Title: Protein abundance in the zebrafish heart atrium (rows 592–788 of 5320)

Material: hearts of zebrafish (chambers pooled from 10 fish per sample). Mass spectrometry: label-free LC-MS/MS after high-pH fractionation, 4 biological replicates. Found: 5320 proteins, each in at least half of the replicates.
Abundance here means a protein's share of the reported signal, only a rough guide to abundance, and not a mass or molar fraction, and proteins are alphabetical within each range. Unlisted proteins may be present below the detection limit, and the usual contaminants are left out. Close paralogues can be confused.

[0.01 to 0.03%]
* aars alanyl-tRNA synthetase [ENSDARP00000120649]
* ablim1b actin binding LIM protein 1b [ENSDARP00000127435]
* aclya ATP citrate lyase a [ENSDARP00000128715]
* actr1 ARP1 actin-related protein 1, centractin (yeast) [ENSDARP00000015781]
* adhfe1 alcohol dehydrogenase, iron containing, 1 [ENSDARP00000098935]
* ahsg2 alpha-2-HS-glycoprotein [ENSDARP00000091498]
* akap12b A kinase (PRKA) anchor protein (gravin) 12b [ENSDARP00000103304]
* aldh3a2a aldehyde dehydrogenase 3 family, member A2a [ENSDARP00000037108]
* anp32e Acidic leucine-rich nuclear phosphoprotein 32 family member E [Q6NUW5]
* ap1b1 adaptor-related protein complex 1, beta 1 subunit [ENSDARP00000122116]
* ap2a1 adaptor-related protein complex 2, alpha 1 subunit [ENSDARP00000128168]
* ap2b1 adaptor-related protein complex 2, beta 1 subunit [ENSDARP00000050915]
* apmap adipocyte plasma membrane associated protein [ENSDARP00000004202]
* apom apolipoprotein M [ENSDARP00000123136]
* apool apolipoprotein O-like [ENSDARP00000057540]
* aqp8a.1 aquaporin 8a, tandem duplicate 1 [ENSDARP00000066381]
* arf2a ADP-ribosylation factor 2 [ENSDARP00000015805]
* atp5ia ATP synthase, H+ transporting, mitochondrial F0 complex, subunit e, duplicate a [ENSDARP00000098791]
* atp6v1aa ATPase, H+ transporting, lysosomal V1 subunit Aa [ENSDARP00000049002]
* bcap31 B-cell receptor-associated protein 31 [ENSDARP00000108625]
* bckdk branched chain alpha-ketoacid dehydrogenase kinase [ENSDARP00000021993]
* c17h14orf159 chromosome 14 open reading frame 159 [ENSDARP00000062066]
* c3b.1 complement component 3 [ENSDARP00000118396]
* camk2b1 calcium/calmodulin-dependent protein kinase (CaM kinase) II beta 1 [ENSDARP00000118904]
* canx calnexin [ENSDARP00000083454]
* capn2b calpain 2, (m/II) large subunit b [ENSDARP00000072424]
* cbr1 carbonyl reductase 1 [ENSDARP00000053151]
* cct2 chaperonin containing TCP1, subunit 2 (beta) [ENSDARP00000056582]
* chchd6a MICOS complex subunit mic25a [Q63ZW2]
* ckba creatine kinase, brain a [ENSDARP00000015917]
* clic2 chloride intracellular channel 2 [ENSDARP00000014010]
* clybl citrate lyase beta-like [ENSDARP00000042258]
* col6a1 collagen, type VI, alpha 1 [ENSDARP00000103794]
* col6a3 collagen, type VI, alpha 3 [ENSDARP00000123601]
* col6a4a collagen, type VI, alpha 6 [ENSDARP00000103549]
* cox4i1 cytochrome c oxidase subunit IV isoform 1 [ENSDARP00000007446]
* cpox coproporphyrinogen oxidase [ENSDARP00000083605]
* CU457819.3 Uncharacterized protein [ENSDARP00000098182]
* dhrs1 dehydrogenase/reductase (SDR family) member 1 [ENSDARP00000070950]
* dhtkd1 dehydrogenase E1 and transketolase domain containing 1 [ENSDARP00000025776]
* dpysl2b dihydropyrimidinase-like 2b [ENSDARP00000121628]
* dpysl3 dihydropyrimidinase-like 3 [ENSDARP00000108688]
* dspa desmoplakin a [ENSDARP00000031822]
* eef2l2 eukaryotic translation elongation factor 2, like 2 [ENSDARP00000051080]
* ehd4 EH-domain containing 4 [ENSDARP00000070953]
* eif3a Eukaryotic translation initiation factor 3 subunit A [Q6PCR7]
* elavl1 ELAV (embryonic lethal, abnormal vision, Drosophila)-like 1 (Hu antigen R) [ENSDARP00000120506]
* ENSDARG00000089242 TNF receptor-associated protein 1 [ENSDARP00000107323]
* ENSDARG00000091351 2,3-cyclic nucleotide 3 phosphodiesterase [ENSDARP00000117370]
* ENSDARG00000091397 ATP synthase, H+ transporting, mitochondrial Fo complex, subunit F6 [ENSDARP00000103595]
* ENSDARP00000105058 septin 2
* ephx2 epoxide hydrolase 2, cytoplasmic [ENSDARP00000058889]
* esd esterase D/formylglutathione hydrolase [ENSDARP00000024121]
* fam162a family with sequence similarity 162, member A [ENSDARP00000123357]
* FBXO2 F-box protein 2 [ENSDARP00000093927]
* fdxr ferredoxin reductase [ENSDARP00000106579]
* fech ferrochelatase [ENSDARP00000099760]
* fkbp1aa FK506 binding protein 1Aa [ENSDARP00000036607]
* gars glycyl-tRNA synthetase [ENSDARP00000076519]
* glrx3 glutaredoxin 3 [ENSDARP00000040389]
* glrx5 Glutaredoxin-related protein 5, mitochondrial [Q6PBM1]
* gmpr guanosine monophosphate reductase [ENSDARP00000050129]
* gnb5b Guanine nucleotide-binding protein subunit beta-5b [Q6PBY0]
* gsta.1 glutathione S-transferase, alpha-like [ENSDARP00000058259]
* gyg1a glycogenin 1a [ENSDARP00000011595]
* hint1 histidine triad nucleotide binding protein 1 [ENSDARP00000058694]
* histh1l histone H1 like [ENSDARP00000128271]
* hmbsb hydroxymethylbilane synthase, b [ENSDARP00000072858]
* hmga1a high mobility group AT-hook 1a [ENSDARP00000036107]
* hmgcl 3-hydroxymethyl-3-methylglutaryl-Coenzyme A lyase (hydroxymethylglutaricaciduria) [ENSDARP00000026028]
* hmgn6 si:dkeyp-86f7.3 [ENSDARP00000105574]
* hnrnpa1b heterogeneous nuclear ribonucleoprotein A1b [ENSDARP00000053266]
* hnrnpm heterogeneous nuclear ribonucleoprotein M [ENSDARP00000121443]
* hnrpdl heterogeneous nuclear ribonucleoprotein D-like [ENSDARP00000005968]
* hp1bp3 heterochromatin protein 1, binding protein 3 [ENSDARP00000071963]
* huwe1 HECT, UBA and WWE domain containing 1 [ENSDARP00000002767]
* hyou1 hypoxia up-regulated 1 [ENSDARP00000090804]
* iars2 isoleucine-tRNA synthetase 2, mitochondrial [ENSDARP00000064802]
* ighv1-4 immunoglobulin heavy variable 1-4 [ENSDARP00000126029]
* itih2 inter-alpha (globulin) inhibitor H2 [ENSDARP00000066932]
* jupa junction plakoglobin a [ENSDARP00000026915]
* kpnb1 karyopherin (importin) beta 1 [ENSDARP00000124587]
* lap3 leucine aminopeptidase 3 [ENSDARP00000083458]
* leg1.2 chromosome 6 open reading frame 58 [ENSDARP00000016639]
* letm1 Mitochondrial proton/calcium exchanger protein [Q1LY46]
* lgals3a lectin, galactoside-binding, soluble, 3 [ENSDARP00000100661]
* lonp1 lon peptidase 1, mitochondrial [ENSDARP00000096921]
* lrrc15 leucine rich repeat containing 15 [ENSDARP00000095023]
* lum lumican [ENSDARP00000119600]
* mao Amine oxidase [flavin-containing] [Q6NSN2]
* mcamb melanoma cell adhesion molecule b [ENSDARP00000104288]
* mthfd1b methylenetetrahydrofolate dehydrogenase (NADP+ dependent) 1b [ENSDARP00000020770]
* myl9b myosin, light chain 9b, regulatory [ENSDARP00000104211]
* mylk2 myosin light chain kinase 2 [ENSDARP00000115941]
* myo1cb myosin IC [ENSDARP00000126580]
* nccrp1 F-box only protein 50 [Q568V3]
* ndufab1b NADH dehydrogenase (ubiquinone) 1, alpha/beta subcomplex, 1b [ENSDARP00000012558]
* ndufb3 NADH dehydrogenase (ubiquinone) 1 beta subcomplex, 3 [ENSDARP00000119887]
* ndufb5 NADH dehydrogenase (ubiquinone) 1 beta subcomplex 5 [ENSDARP00000095073]
* ndufb8 NADH dehydrogenase (ubiquinone) 1 beta subcomplex, 8 [ENSDARP00000095947]
* nit2 nitrilase family, member 2 [ENSDARP00000121828]
* nt5c2a 5-nucleotidase, cytosolic IIa [ENSDARP00000105098]
* ola1 Obg-like ATPase 1 [Q7ZU42]
* pa2g4b proliferation-associated 2G4, b [ENSDARP00000016160]
* pabpc1a Polyadenylate-binding protein 1A [F1QB54]
* pabpc4 poly(A) binding protein, cytoplasmic 4 (inducible form) [ENSDARP00000076763]
* pafah1b1b platelet-activating factor acetylhydrolase, isoform Ib, alpha subunit b [ENSDARP00000039257]
* palld palladin, cytoskeletal associated protein [ENSDARP00000124534]
* palm1b paralemmin 1b [ENSDARP00000108721]
* pbxip1b pre-B-cell leukemia homeobox interacting protein 1b [ENSDARP00000110994]
* pdcd6ip programmed cell death 6 interacting protein [ENSDARP00000031677]
* pfkla phosphofructokinase, liver [ENSDARP00000079719]
* pfn2l profilin 2 like [ENSDARP00000053425]
* pgd phosphogluconate hydrogenase [ENSDARP00000007588]
* pkmb pyruvate kinase, muscle, b [ENSDARP00000111539]
* pls3 Plastin-3 [Q6DG81]
* postna periostin, osteoblast specific factor a [ENSDARP00000018627]
* ppifb peptidylprolyl isomerase Fb [ENSDARP00000069254]
* ppp1r7 Protein phosphatase 1 regulatory subunit 7 [Q32PL1]
* prkacb protein kinase, cAMP-dependent, catalytic, beta b [ENSDARP00000105368]
* psma4 proteasome (prosome, macropain) subunit, alpha type, 4 [ENSDARP00000067511]
* psma6b proteasome (prosome, macropain) subunit, alpha type, 6b [ENSDARP00000028134]
* psmb1 Proteasome subunit beta type-1 [Q6DRF3]
* psmc3 proteasome (prosome, macropain) 26S subunit, ATPase, 3 [ENSDARP00000026554]
* psmc5 proteasome (prosome, macropain) 26S subunit, ATPase, 5 [ENSDARP00000096969]
* psmc6 proteasome (prosome, macropain) 26S subunit, ATPase, 6 [ENSDARP00000053833]
* psmd1 proteasome (prosome, macropain) 26S subunit, non-ATPase, 1 [ENSDARP00000117676]
* psmd11a 26S proteasome non-ATPase regulatory subunit 11A [F6P3G4]
* psmd12 proteasome (prosome, macropain) 26S subunit, non-ATPase, 12 [ENSDARP00000106592]
* psmd13 proteasome (prosome, macropain) 26S subunit, non-ATPase, 13 [ENSDARP00000095348]
* psmd3 proteasome (prosome, macropain) 26S subunit, non-ATPase, 3 [ENSDARP00000025779]
* psme2 proteasome activator subunit 2 [ENSDARP00000049166]
* pter phosphotriesterase related [ENSDARP00000121623]
* pvalb7 Parvalbumin-7 [Q804W2]
* rab1ba zRAB1B, member RAS oncogene family a [ENSDARP00000055809]
* rab7 RAB7, member RAS oncogene family [ENSDARP00000022120]
* rgs6 regulator of G-protein signalling 6 [ENSDARP00000119214]
* rpl11 ribosomal protein L11 [ENSDARP00000063869]
* rpl13a ribosomal protein L13a [ENSDARP00000108949]
* rpl14 ribosomal protein L14 [ENSDARP00000052528]
* rpl17 chromosome 18 open reading frame 32 [ENSDARP00000119756]
* rpl22 ribosomal protein L22 [ENSDARP00000111487]
* rpl23a ribosomal protein L23a [ENSDARP00000006624]
* rpl26 ribosomal protein L26 [ENSDARP00000057943]
* rpl27 Large ribosomal subunit protein eL27 [Q7ZV82]
* rpl28 ribosomal protein L28 [ENSDARP00000024189]
* rpl9 ribosomal protein L9 [ENSDARP00000054339]
* rpn2 ribophorin II [ENSDARP00000012197]
* rps12 ribosomal protein S12 [ENSDARP00000053541]
* rps14 ribosomal protein S14 [ENSDARP00000053207]
* rps15a Small ribosomal subunit protein uS8 [Q6Q420]
* rps25 ribosomal protein S25 [ENSDARP00000061273]
* rps28 Small ribosomal subunit protein eS28 [Q6PBK3]
* samm50l sorting and assembly machinery component 50 homolog, like [ENSDARP00000058006]
* sars1 Serine--tRNA ligase, cytoplasmic [Q6DRC0]
* scp2b sterol carrier protein 2b [ENSDARP00000047681]
* sept7b septin 7 [ENSDARP00000069063]
* serbp1a SERPINE1 mRNA binding protein 1a [ENSDARP00000115589]
* sfpq splicing factor proline/glutamine rich (polypyrimidine tract binding protein associated) [ENSDARP00000020522]
* sh3bgr SH3 domain binding glutamic acid-rich protein [ENSDARP00000126846]
* si:ch1073-221c23.2 [ENSDARP00000118867]
* si:ch73-36p18.1 Uncharacterized protein [ENSDARP00000122796]
* si:dkey-164f24.2 [ENSDARP00000110777]
* si:dkey-180p18.9 si:dkey-180p18.9 [ENSDARP00000067039]
* si:dkey-8k3.2 si:dkey-8k3.2 [ENSDARP00000115743]
* si:dkey-90m5.4 leucine-rich alpha-2-glycoprotein 1 [ENSDARP00000042819]
* slc25a24 Mitochondrial adenyl nucleotide antiporter SLC25A24 [Q66L49]
* snd1 staphylococcal nuclease domain containing 1 [ENSDARP00000040404]
* SNTA1 syntrophin, alpha 1 [ENSDARP00000104940]
* snx1a sorting nexin 1a [ENSDARP00000069669]
* sorbs2b sorbin and SH3 domain containing 2b [ENSDARP00000082437]
* sri sorcin [ENSDARP00000075918]
* synm synemin, intermediate filament protein [ENSDARP00000084512]
* tfr1b transferrin receptor 1b [ENSDARP00000025493]
* tmod2 tropomodulin 2 [ENSDARP00000111245]
* tnnt3b troponin T3b, skeletal, fast [ENSDARP00000105443]
* tomm70a translocase of outer mitochondrial membrane 70 homolog A (yeast) [ENSDARP00000117083]
* tubb1 tubulin, beta 1 class VI [ENSDARP00000069525]
* txnrd1 thioredoxin reductase 1 [ENSDARP00000064708]
* ube2l3a ubiquitin-conjugating enzyme E2L 3a [ENSDARP00000035541]
* ube2v1 ubiquitin-conjugating enzyme E2 variant 1 [ENSDARP00000067116]
* ugt1b1 UDP glucuronosyltransferase 1 family, polypeptide B1 [ENSDARP00000109668]
* uqcrh ubiquinol-cytochrome c reductase hinge protein [ENSDARP00000125799]
* usp5 ubiquitin specific protease 5 [ENSDARP00000036699]
* vapal VAMP (vesicle-associated membrane protein)-associated protein A, like [ENSDARP00000088945]
* vapb vesicle-associated membrane protein, associated protein B and C [ENSDARP00000094134]
* vps35 vacuolar protein sorting 35 (yeast) [ENSDARP00000101995]
* vtg6 vitellogenin 6 [ENSDARP00000113988]
* wdr43 WD repeat domain 43 [ENSDARP00000124457]
* ybx1 Y box binding protein 1 [ENSDARP00000010482]
* ywhae2 tyrosine 3-monooxygenase/tryptophan 5-monooxygenase activation protein, epsilon polypeptide 2 [ENSDARP00000019829]
* zgc:101560 [ENSDARP00000106887]
* zgc:152830 [ENSDARP00000097937]
* zgc:64106 [ENSDARP00000115544]
* zgc:65997 [ENSDARP00000063952]
* zgc:77086 [ENSDARP00000023877]
* zgc:85777 [ENSDARP00000110052]